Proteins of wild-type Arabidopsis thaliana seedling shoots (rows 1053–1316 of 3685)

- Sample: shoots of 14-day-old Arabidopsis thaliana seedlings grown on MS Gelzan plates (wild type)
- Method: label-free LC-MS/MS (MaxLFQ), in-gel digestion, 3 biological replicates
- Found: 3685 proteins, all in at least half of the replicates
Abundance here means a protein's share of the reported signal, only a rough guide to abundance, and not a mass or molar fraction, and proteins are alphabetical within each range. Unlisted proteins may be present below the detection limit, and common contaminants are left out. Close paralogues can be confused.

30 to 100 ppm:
- Long-chain-fatty-acid--[acyl-carrier-protein] ligase AEE15, chloroplastic (AAE15) [Q8W471]
- ABC transporter F family member 3 (ABCF3) [Q8H0V6]
- ABC transporter F family member 4 (ABCF4) [Q9M1H3]
- Acyl-CoA-binding domain-containing protein 4 (ACBP4) [Q9MA55]
- ALPHA-CRYSTALLIN DOMAIN 31.2, alpha-crystallin domain 32.1 (ACD31.2) [AT1G06460.1]
- Actin-11 (ACT11) [P53496]
- Non-classical arabinogalactan protein 31 (AGP31) [Q9FZA2]
- ATPase 2, plasma membrane-type (AHA2) [P19456]
- Bifunctional aspartokinase/homoserine dehydrogenase 1, chloroplastic (AKHSDH1) [Q9SA18]
- Bifunctional aspartokinase/homoserine dehydrogenase 2, chloroplastic (AKHSDH2) [O81852]
- Probable phospholipid-transporting ATPase 11 (ALA11) [Q9SAF5]
- Delta-1-pyrroline-5-carboxylate dehydrogenase 12A1, mitochondrial (ALDH12A1) [Q8VZC3]
- Acetolactate synthase, chloroplastic (ALS) [P17597]
- Amidase 1 (AMI1) [Q9FR37]
- Allene oxide cyclase 2, chloroplastic (AOC2) [Q9LS02]
- Aminopeptidase P1 (APP1) [F4JQH3]
- ATP sulfurylase 4, chloroplastic (APS4) [Q9S7D8]
- L-ascorbate peroxidase S, chloroplastic/mitochondrial (APXS) [Q42592]
- Probable membrane metalloprotease ARASP2, chloroplastic (ARASP2) [O23053]
- Arginase 2, chloroplastic/mitochondrial (ARGAH2) [Q9ZPF5]
- Actin-related protein 4 (ARP4) [Q84M92]
- Anthranilate synthase alpha subunit 1, chloroplastic (ASA1) [P32068]
- Pentatricopeptide repeat-containing protein At1g02150 (At1g02150) [Q8LPS6]
- Uncharacterized oxidoreductase At1g06690, chloroplastic (At1g06690) [Q94A68]
- AT1G07750 protein (At1g07750) [AT1G07750]
- NAD(P)-linked oxidoreductase superfamily protein (At1g14345) [AT1G14345]
- Inosine-5'-monophosphate dehydrogenase 2 (At1g16350) [Q9SA34]
- DPP6 N-terminal domain-like protein (At1g21680) [AT1G21680]
- Coatomer subunit epsilon-1 (At1g30630) [Q9SA78]
- At1g32160/F3C3_6 (At1g32160) [AT1G32160]
- GDSL esterase/lipase At1g33811 (At1g33811) [Q8L5Z1]
- ATP synthase subunit epsilon, mitochondrial (At1g51650) [Q96253]
- FAD/NAD(P)-binding oxidoreductase family protein (At1g57770) [AT1G57770]
- Probable aldo-keto reductase 4 (At1g60710) [Q93ZN2]
- Putative transferase At1g60990, chloroplastic (At1g60990) [Q681Y3]
- GMP synthase [glutamine-hydrolyzing] (At1g63660) [AT1G63660]
- Ribulose bisphosphate carboxylase/oxygenase activase, chloroplastic (At1g73110) [AT1G73110]
- Isoflavone reductase homolog P3 (At1g75280) [P52577]
- At1g77670 (At1g77670) [AT1G77670]
- EP1-like glycoprotein 2 (At1g78830) [Q9ZVA2]
- NAD(P)-linked oxidoreductase superfamily protein (At2g21250) [AT2G21250]
- Expressed protein (At2g21440) [AT2G21440]
- K Homology domain-containing protein (At2g25970) [AT2G25970]
- peptidylprolyl isomerase (At2g30695) [AT2G30695]
- Nucleic acid-binding, OB-fold-like protein (At2g40660) [AT2G40660]
- Phosphoribosylformylglycinamidine synthase (At2g43235) [AT2G43235]
- Expressed protein (At2g44870) [AT2G44870]
- Thylakoid lumenal 15 kDa protein 1, chloroplastic (At2g44920) [O22160]
- Histidine--tRNA ligase, cytoplasmic (At3g02760) [F4IYF8]
- PITH domain-containing protein At3g04780 (At3g04780) [Q9SQZ9]
- Uncharacterized protein At3g12050 (At3g12050) [AT3G12050]
- Peroxisomal 2,4-dienoyl-CoA reductase [(3E)-enoyl-CoA-producing] (At3g12800) [Q9LTV6]
- Fe2OG dioxygenase domain-containing protein (At3g19010) [AT3G19010]
- Probable methyltransferase PMT1 (At3g23300) [Q8H118]
- Uncharacterized protein At3g62360 (At3g62360) [AT3G62360]
- Putative 3'(2'),5'-bisphosphate nucleotidase, mitochondrial (At4g05090) [Q9M0Y6]
- Uncharacterized oxidoreductase At4g09670 (At4g09670) [Q9SZ83]
- Large ribosomal subunit protein bL19cz (At4g17560) [Q8W463]
- glucose-6-phosphate 1-epimerase (At4g25900) [AT4G25900]
- Uncharacterized protein At4g28025 (At4g28025) [AT4G28025]
- S-adenosyl-L-methionine-dependent methyltransferases superfamily protein (At4g29590) [AT4G29590]
- Aspartate--tRNA ligase, chloroplastic/mitochondrial (At4g33760) [F4JJT9]
- Uncharacterized protein At5g03900, chloroplastic (At5g03900) [Q8GW20]
- NADH dehydrogenase [ubiquinone] flavoprotein 1, mitochondrial (At5g08530) [Q9FNN5]
- 3-hydroxyacyl-[acyl-carrier-protein] dehydratase (At5g10160) [AT5G10160]
- NADH dehydrogenase [ubiquinone] iron-sulfur protein 7, mitochondrial (At5g11770) [Q42577]
- Proline-tRNA ligase (DUF1680) (At5g12950) [AT5G12950]
- ATP synthase subunit O, mitochondrial (At5g13450) [Q96251]
- Probable alpha-mannosidase At5g13980 (At5g13980) [Q8LPJ3]
- Alpha/beta-Hydrolases superfamily protein (At5g20060) [AT5G20060]
- Probable 2-carboxy-D-arabinitol-1-phosphatase (At5g22620) [Q9FNJ9]
- Glutamate--tRNA ligase, cytoplasmic (At5g26710) [O82462]
- PsbP C-terminal domain-containing protein (At5g27390) [AT5G27390]
- Adenylate kinase 5, chloroplastic (At5g35170) [Q8VYL1]
- DUF3700 domain-containing protein (At5g43830) [AT5G43830]
- (thale cress) hypothetical protein (At5g44730) [AT5G44730]
- indole-3-glycerol-phosphate synthase (At5g48220) [AT5G48220]
- Atalba2 [AT1G20220.1]
- conserved in ciliated species and in the land plants 1 (AtCCP1) [AT2G34560]
- ATP synthase protein MI25 (ATP4) [Q04613]
- Copper transport protein ATX1 (ATX1) [Q94BT9]
- Beta carbonic anhydrase 5, chloroplastic (BCA5) [Q94CE3]
- Acid beta-fructofuranosidase 3, vacuolar (BFRUCT3) [Q43348]
- Beta-galactosidase 10 (BGAL10) [Q9FN08]
- Beta-galactosidase 6 (BGAL6) [Q9FFN4]
- Heat shock 70 kDa protein BIP1 (BIP1) [Q9LKR3]
- Binding partner of ACD11 1 (BPA1) [Q9LFD5]
- Beta-D-xylosidase 4 (BXL4) [Q9FLG1]
- Probable beta-D-xylosidase 7 (BXL7) [Q9SGZ5]
- Nuclear cap-binding protein subunit 2 (CBP20) [Q9XFD1]
- CBS domain-containing protein CBSX3, mitochondrial (CBSX3) [Q9LEV3]
- Caffeoyl-CoA O-methyltransferase 1 (CCOAOMT1) [O49499]
- Pre-mRNA cleavage factor Im 25 kDa subunit 2 (CFIS2) [Q8GXS3]
- Clathrin heavy chain 2 (CHC2) [Q0WLB5]
- Protein CHLOROPLAST J-LIKE DOMAIN 1, chloroplastic (CJD1) [Q93WG3]
- ATP-dependent Clp protease proteolytic subunit 6, chloroplastic (CLPP6) [Q9SAA2]
- Calcium-dependent protein kinase 13 (CPK13) [Q8W4I7]
- Calcium-dependent protein kinase 3 (CPK3) [Q42479]
- 10 kDa chaperonin 2, chloroplastic (CPN10-2) [O80504]
- Calreticulin-2 (CRT2) [Q38858]
- Citrate synthase 2, peroxisomal (CSY2) [Q9LXS6]
- Probable carboxylesterase 7 (CXE7) [Q9ZQ91]
- Peptidyl-prolyl cis-trans isomerase CYP26-2, chloroplastic (CYP26-2) [F4HTT6]
- Cysteine proteinase inhibitor 1 (CYS1) [Q945Q1]
- Cysteine proteinase inhibitor 4 (CYS4) [Q84WT8]
- Cytochrome B5 isoform D (CYTB5-D) [Q9ZWT2]
- Cytochrome c-1 (CYTC-1) [O23138]
- M18 aspartyl aminopeptidase2 (DAP2) [AT5G04710]
- Protease Do-like 8, chloroplastic (DEGP8) [Q9LU10]
- Protein DJ-1 homolog B (DJ1B) [Q9MAH3]
- DNA J protein A5 (DJA5) [AT4G39960.1]
- Pyruvate dehydrogenase E1 component subunit alpha-1, mitochondrial (E1 ALPHA) [P52901]
- YTH domain-containing protein ECT2 (ECT2) [Q9LJE5]
- Eukaryotic translation initiation factor isoform 4G-1 (EIF(ISO)4G1) [Q93ZT6]
- Eukaryotic translation initiation factor 6-2 (EIF6-2) [Q9M060]
- Chorismate synthase, chloroplastic (EMB1144) [P57720]
- Valine--tRNA ligase, chloroplastic/mitochondrial 2 (EMB2247) [F4KE63]
- EngD-2 [AT1G56050.1]
- Fumarylacetoacetase (FAH) [Q8RW90]
- Fatty acyl-CoA reductase 2, chloroplastic (FAR2) [Q08891]
- Ferredoxin-1, chloroplastic (FD1) [O04090]
- rRNA 2'-O-methyltransferase fibrillarin 2 (FIB2) [Q94AH9]
- Peptidyl-prolyl cis-trans isomerase FKBP16-3, chloroplastic (FKBP16-3) [O22870]
- Peptidyl-prolyl cis-trans isomerase FKBP17-2, chloroplastic (FKBP17-2) [Q9LDY5]
- Peptidyl-prolyl cis-trans isomerase FKBP19, chloroplastic (FKBP19) [Q9LYR5]
- Flavin-containing monooxygenase FMO GS-OX3 (FMOGS-OX3) [Q9SXE1]
- Bifunctional protein FolD 2 (FOLD2) [Q9LHH7]
- Bifunctional protein FolD 4, chloroplastic (FOLD4) [O65271]
- ATP-dependent zinc metalloprotease FTSH 12, chloroplastic (FTSH12) [Q9SAJ3]
- Cell division protein FtsZ homolog 2-2, chloroplastic (FTSZ2-2) [Q9LXJ0]
- Phytochrome-associated serine/threonine-protein phosphatase 1 (FYPP1) [Q9SX52]
- Glyceraldehyde-3-phosphate dehydrogenase GAPCP1, chloroplastic (GAPCP1) [Q9SAJ6]
- Granule-bound starch synthase 1, chloroplastic/amyloplastic (GBSS1) [Q9MAQ0]
- Epimerase family protein SDR39U1 homolog, chloroplastic (GC1) [Q9SJU9]
- Glycerophosphodiester phosphodiesterase GDPDL1 (GDPDL1) [Q7Y208]
- Gamma-glutamyl peptidase 1 (GGP1) [Q9M0A7]
- Glycolate oxidase 3 (GLO5) [O49506]
- GCN5-related N-acetyltransferase 7, chloroplastic (GNAT7) [Q94AC8]
- Glutathione S-transferase L2, chloroplastic (GSTL2) [Q9M2W2]
- Glutathione S-transferase T1 (GSTT1) [Q9ZRT5]
- 2-hydroxyacyl-CoA lyase (HACL) [Q9LF46]
- Histone deacetylase HDT2 (HDT2) [Q56WH4]
- Glutamyl-tRNA reductase 1, chloroplastic (HEMA1) [P42804]
- Uroporphyrinogen decarboxylase 1, chloroplastic (HEME1) [Q93ZB6]
- Histidine biosynthesis bifunctional protein hisIE, chloroplastic (HISN2) [O82768]
- Thiocyanate methyltransferase 1 (HOL1) [Q0WP12]
- Shikimate O-hydroxycinnamoyltransferase (HST) [Q9FI78]
- Hexokinase-1 (HXK1) [Q42525]
- Pyruvate dehydrogenase E1 component subunit alpha-2, mitochondrial (IAR4) [Q8H1Y0]
- Aspartate--tRNA ligase 2, cytoplasmic (IBI1) [Q9M084]
- Translation initiation factor IF3-2, chloroplastic (IF3-2) [O82234]
- importin-beta 4 (IMB4) [AT4G27640]
- 2-isopropylmalate synthase 1, chloroplastic (IPMS1) [Q9LPR4]
- Protein IQ-DOMAIN 28 (IQD28) [Q8GZ87]
- 2-C-methyl-D-erythritol 4-phosphate cytidylyltransferase, chloroplastic (ISPD) [P69834]
- 4-diphosphocytidyl-2-C-methyl-D-erythritol kinase, chloroplastic (ISPE) [O81014]
- 2-C-methyl-D-erythritol 2,4-cyclodiphosphate synthase, chloroplastic (ISPF) [Q9CAK8]
- Lysine-specific demethylase JMJ30 (JMJ30) [Q8RWR1]
- 3-oxoacyl-[acyl-carrier-protein] synthase II, chloroplastic (KAS2) [Q9C9P4]
- Photosystem I chlorophyll a/b-binding protein 6, chloroplastic (LHCA6) [Q8LCQ4]
- PHOTOSYSTEM II LIGHT HARVESTING COMPLEX GENE 1.5, photosystem II light harvesting complex gene B1B2 (LHCB1.5) [AT2G34420.1]
- Light-harvesting complex-like protein 3 isotype 1, chloroplastic (LIL3.1) [Q9SYX1]
- Phosphoglucan phosphatase LSF2, chloroplastic (LSF2) [Q9SRK5]
- Sm-like protein LSM2 (LSM2) [Q1H595]
- [Fructose-bisphosphate aldolase]-lysine N-methyltransferase, chloroplastic (LSMT-L) [Q9XI84]
- Monodehydroascorbate reductase 2 (MDAR2) [Q93WJ8]
- 1,4-dihydroxy-2-naphthoyl-CoA synthase, peroxisomal (MENB) [Q8GYN9]
- MLP-like protein 43 (MLP43) [Q9SSK5]
- Multiple organellar RNA editing factor 8, chloroplastic/mitochondrial (MORF8) [Q9LKA5]
- WD-40 repeat-containing protein MSI4 (MSI4) [O22607]
- NADH dehydrogenase [ubiquinone] iron-sulfur protein 2 (NAD7) [P93306]
- Nucleosome assembly protein 1;2 (NAP1;2) [Q9ZUP3]
- Sodium/calcium exchanger NCL (NCL) [Q8L636]
- NAD(P)H-quinone oxidoreductase subunit N, chloroplastic (ndhN) [Q9LVM2]
- Nitrate reductase [NADH] 2 (NIA2) [P11035]
- Cysteine desulfurase, mitochondrial (NIFS1) [O49543]
- Bifunctional dTDP-4-dehydrorhamnose 3,5-epimerase/dTDP-4-dehydrorhamnose reductase (NRS/ER) [Q9LQ04]
- Nuclear transport factor 2 (NTF2) [Q9FME2]
- Nucleolin 1 (NUCL1) [Q9FVQ1]
- 12-oxophytodienoate reductase 1 (OPR1) [Q8LAH7]
- Hyperosmolality-gated Ca2+ permeable channel 3.1 (OSCA3.1) [Q9C8G5]
- Ornithine transcarbamylase, chloroplastic (OTC) [O50039]
- Glutamate--tRNA ligase, chloroplastic/mitochondrial (OVA3) [Q9FEA2]
- Tryptophan--tRNA ligase, chloroplastic/mitochondrial (OVA4) [Q8RXE9]
- Proline--tRNA ligase, chloroplastic/mitochondrial (OVA6) [Q9FYR6]
- Serine--tRNA ligase, chloroplastic/mitochondrial (OVA7) [Q8RWT8]
- Delta-1-pyrroline-5-carboxylate synthase B (P5CSB) [P54888]
- Proteasome subunit alpha type-6-A (PAA1) [O81146]
- Protein IN CHLOROPLAST ATPASE BIOGENESIS, chloroplastic (PAB) [Q94JY0]
- Proteasome subunit alpha type-7-A (PAD1) [P30186]
- Probable plastid-lipid-associated protein 2, chloroplastic (PAP2) [O49629]
- Patellin-2 (PATL2) [Q56ZI2]
- Proteasome subunit beta type-2-B (PBD2) [O24633]
- Proteasome subunit beta type-4 (PBG1) [Q7DLR9]
- Peptide deformylase 1B, chloroplastic/mitochondrial (PDF1B) [Q9FUZ2]
- Protein disulfide-isomerase 2-3 (PDIL2-3) [O48773]
- Protein disulfide-isomerase 5-2 (PDIL5-2) [Q94F09]
- Phototropin-1 (PHOT1) [O48963]
- Aquaporin PIP1-1 (PIP1-1) [P61837]
- Aquaporin PIP1-2 (PIP1-2) [Q06611]
- Probable aquaporin PIP1-5 (PIP1-5) [Q8LAA6]
- Plastidial pyruvate kinase 3, chloroplastic (PKP3) [Q93Z53]
- Phosphoinositide phospholipase C 2 (PLC2) [Q39033]
- Photosynthetic NDH subunit of subcomplex B 4, chloroplastic (PNSB4) [Q8RXS1]
- Photosynthetic NDH subunit of lumenal location 3, chloroplastic (PNSL3) [Q9SGH4]
- Serine/threonine-protein phosphatase 2A 65 kDa regulatory subunit A alpha isoform (PP2AA1) [Q38845]
- Probable protein phosphatase 2C 20 (PPC3-1.2) [Q9SIU8]
- Profilin-2 (PRF2) [Q42418]
- Phosphoserine aminotransferase 2, chloroplastic (PSAT2) [Q9SHP0]
- Large ribosomal subunit protein cL37 (PSRP5) [Q9LER7]
- Protein PLASTID TRANSCRIPTIONALLY ACTIVE 12, chloroplastic (PTAC12) [F4IHY7]
- plastid transcriptionally active 3, PIGMENT DEFECTIVE 324 (PTAC3) [AT3G04260.1]
- Phosphoribosylamine--glycine ligase, chloroplastic (PUR2) [P52420]
- Vesicle-associated protein 1-2 (PVA12) [Q9SHC8]
- Uridine 5'-monophosphate synthase (PYRE-F) [Q42586]
- Ras-related protein RABE1c (RABE1C) [P28186]
- Polyadenylate-binding protein RBP45B (RBP45B) [Q9SAB3]
- Protein RETICULATA-RELATED 4, chloroplastic (RER4) [Q94CJ5]
- Probable UDP-arabinopyranose mutase 5 (RGP5) [Q9FFD2]
- DEAD-box ATP-dependent RNA helicase 5 (RH5) [Q9C551]
- Rho-N domain-containing protein 1, chloroplastic (RHON1) [Q94K75]
- Reactive Intermediate Deaminase A, chloroplastic (RIDA) [Q94JQ4]
- Relaxation of qH (ROQH) [AT4G31530]
- Large ribosomal subunit protein uL1y (RPL10AB) [P59230]
- Large ribosomal subunit protein uL24c (RPL24) [P92959]
- Large ribosomal subunit protein eL32y (RPL32B) [Q9FHG2]
- Large ribosomal subunit protein uL29y (RPL35B) [O80626]
- Large ribosomal subunit protein eL36x (RPL36C) [Q9LZ57]
- 26S proteasome non-ATPase regulatory subunit 1 homolog A (RPN2A) [O48844]
- 26S proteasome non-ATPase regulatory subunit 3 homolog B (RPN3B) [Q9LQR8]
- 26S proteasome non-ATPase regulatory subunit 11 homolog (RPN6) [Q9LP45]
- 26S proteasome non-ATPase regulatory subunit 13 homolog A (RPN9A) [Q8RWF0]
- DNA-directed RNA polymerase subunit beta (rpoB) [P50546]
- Small ribosomal subunit protein uS17z (RPS11A) [P16181]
- Small ribosomal subunit protein uS9c (RPS9) [Q9XJ27]
- 26S proteasome regulatory subunit 8 homolog A (RPT6A) [Q9C5U3]
- Adenosylhomocysteinase 2 (SAHH2) [Q9LK36]
- 1,4-alpha-glucan-branching enzyme 2-1, chloroplastic/amyloplastic (SBE2.1) [O23647]
- 1,4-alpha-glucan-branching enzyme 2-2, chloroplastic/amyloplastic (SBE2.2) [Q9LZS3]
- Succinate dehydrogenase [ubiquinone] flavoprotein subunit 1, mitochondrial (SDH1-1) [O82663]
- Exocyst complex component SEC8 (SEC8) [Q93YU5]
- 24-methylenesterol C-methyltransferase 2 (SMT2) [Q39227]
- Sulfite oxidase (SOX) [Q9S850]
- Stromal processing peptidase, chloroplastic (SPP) [Q9FIH8]
- Serine protease SPPA, chloroplastic (SPPA) [Q9C9C0]
- Sucrose-phosphate synthase 1 (SPS1) [Q94BT0]
- Serine/threonine-protein kinase STN8, chloroplastic (STN8) [Q9LZV4]
- Rhodanese-like domain-containing protein 11, chloroplastic (STR11) [Q0WWT7]
- SVB-like (SVB2) [AT1G09310]
- Putative elongation factor TypA-like SVR3, chloroplastic (SVR3) [F4K410]
- Synaptotagmin-5 (SYT5) [Q8L706]
- Phosphomethylpyrimidine synthase, chloroplastic (THIC) [O82392]
- Transmembrane 9 superfamily member 3 (TMN3) [Q9ZPS7]
- Transmembrane 9 superfamily member 8 (TMN8) [F4KIB2]
- Transportin-1 (TRN1) [Q8H0U4]
- Cytochrome b-c1 complex subunit 10, mitochondrial (UCRY) [Q94K78]
- Ubiquitin-conjugating enzyme E2 variant 1D (UEV1D) [Q9SVD7]
- Flavonol 3-O-glucosyltransferase (UGT78D2) [Q9LFJ8]
- 3-oxo-Delta(4,5)-steroid 5-beta-reductase (VEP1) [Q9STX2]
- V-type proton ATPase subunit F (VHA-F) [Q9ZQX4]
- Villin-2 (VLN2) [O81644]
- Serine/threonine-protein kinase VPS15 (VPS15) [Q9M0E5]
- Probable xyloglucan endotransglucosylase/hydrolase protein 7 (XTH7) [Q8LER3]
- Endoribonuclease YBEY, chloroplastic (YBEY) [Q8L5Z4]